== sohB Probable protease SohB, Escherichia coli ==

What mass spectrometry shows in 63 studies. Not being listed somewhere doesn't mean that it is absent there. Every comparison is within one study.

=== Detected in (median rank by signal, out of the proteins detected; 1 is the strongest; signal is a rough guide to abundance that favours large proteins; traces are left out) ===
- biofilm	#690 of 2100 (2 studies, 500 to 870)
- cultured cells (Escherichia coli with Escherichia virus T7)	#870 of 2700 (1 study)
- cultured cells	#800 of 1800 (49 studies, middle half 640 to 960)
- cultured cells (Escherichia coli with Piromyces finnis)	#750 of 1600 (1 study)
- cultured cells (Escherichia coli with Escherichia phage hildybeyeler)	#1200 of 2400 (1 study)

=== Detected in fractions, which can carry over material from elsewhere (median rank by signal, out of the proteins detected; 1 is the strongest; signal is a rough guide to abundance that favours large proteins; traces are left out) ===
- cultured cells, membrane vesicles, gradient fraction 4	#76 of 2000 (1 study)
- cultured cells, membrane vesicles, gradient fraction 5	#78 of 2000 (1 study)
- cultured cells, membrane vesicles, gradient fraction 3	#79 of 1600 (1 study)
- cultured cells, membrane vesicles, gradient fraction 6	#97 of 2000 (1 study)
- cultured cells, membrane vesicles, gradient fraction 2	#71 of 760 (1 study)
- cultured cells, Tris/SDS-soluble fraction	#85 of 650 (1 study)
- cultured cells, membrane vesicles, gradient fraction 7	#170 of 2000 (1 study)
- cultured cells, membranes	#170 of 1600 (2 studies, 140 to 190)
- cultured cells, membrane vesicles, gradient fraction 11	#190 of 1900 (1 study)
- cultured cells, protein aggregates	#320 of 2400 (1 study)
- cultured cells, 50S ribosomal particles	#200 of 860 (1 study)
- cultured cells, membrane vesicles, gradient fraction 8	#310 of 2000 (1 study)
- cultured cells, 40S particles	#270 of 1000 (1 study)
- cultured cells, insoluble fraction	#470 of 2000 (2 studies, 410 to 530)

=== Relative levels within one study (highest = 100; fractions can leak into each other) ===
- fractions of cultured cells: membrane vesicles, gradient fraction 4 100, membrane vesicles, gradient fraction 3 90, membrane vesicles, gradient fraction 5 84, membrane vesicles, gradient fraction 2 70, down to membrane vesicles 30
- fractions of cultured cells: Tris/SDS-soluble fraction 100, Tris/Triton X-100-soluble fraction 12

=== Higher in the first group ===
- biofilms of Escherichia coli strain Ec223; TMN vs water control: 1.7-fold (n=4)
- Escherichia coli W3110 Δrha cells carrying a rhamnose-inducible expression vector, grown in LB; periplasmic hGH production (DsbA signal peptide) vs empty vector: 2.4-fold (n=3)
- Escherichia coli W3110 Δrha cells carrying a rhamnose-inducible expression vector, grown in LB; periplasmic hGH production (Hbp signal peptide) vs empty vector: 2.8-fold (n=3)
- Escherichia coli W3110 Δrha cells carrying a rhamnose-inducible expression vector, grown in LB; periplasmic hGH production (OmpA signal peptide) vs empty vector: 2.6-fold (n=3)
- Escherichia coli W3110 Δrha cells carrying a rhamnose-inducible expression vector, grown in LB; periplasmic hGH production (PhoA signal peptide) vs empty vector: 2-fold (n=3)
- human SNU-C5 colorectal cancer cells; EPEC-1 infection (2 h) vs uninfected: 7.4-fold (n=2)
- human SNU-C5 colorectal cancer cells; EPEC-2 infection (2 h) vs uninfected: 6-fold (n=2)
- human SNU-C5 colorectal cancer cells; EPEC-1 TirAA infection (2 h) vs uninfected: 8.6-fold (n=2)

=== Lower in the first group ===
- 20S particles from sucrose gradients of Escherichia coli K-12 cells vs 30S ribosomal particles from sucrose gradients of Escherichia coli K-12 cells; 20S particles vs 30S particles, both in rneΔMTS strain: 2.8-fold (n=3)
- Escherichia coli K-12 cultures; reduced CM-AMP1 (sub-lethal) vs untreated: 1.6-fold (n=5)
- Escherichia coli K-12 MG1655 cultures; 5x rnpA49 amplification vs rnpA49 parent, both at 40 C: 1.4-fold (n=2)
- Escherichia coli cells grown in M9 minimal medium; strain LY177 vs strain BW25113, both in glucose: 1.7-fold (n=3)
- soluble fraction of E. coli delta metC cells grown in minimal medium to stationary phase; Resc4 expression vs natural metC expression: 1.9-fold (n=3)

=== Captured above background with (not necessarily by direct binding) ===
- Escherichia coli M6 mutant cells; Cysto-33 probe pull-down vs DMSO control: 4.9-fold (n=4)
- pull-downs from Escherichia coli MG1655 lysate with immobilized DXPS-ABP 1 adducts; DXPS-ABP 1 adduct pull-down vs biotin control: 2-fold (n=3, technical repeats)

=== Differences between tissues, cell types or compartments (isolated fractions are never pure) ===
- Escherichia coli K-12 MG1655 cells grown in LB to early stationary phase; Tris/Triton X-100-soluble fraction vs Tris-soluble fraction: quantified only in Triton-soluble (n=3)
- Escherichia coli K-12 MG1655 cells grown in LB to early stationary phase; Tris/SDS-soluble fraction vs Tris-soluble fraction: quantified only in SDS-soluble (n=3)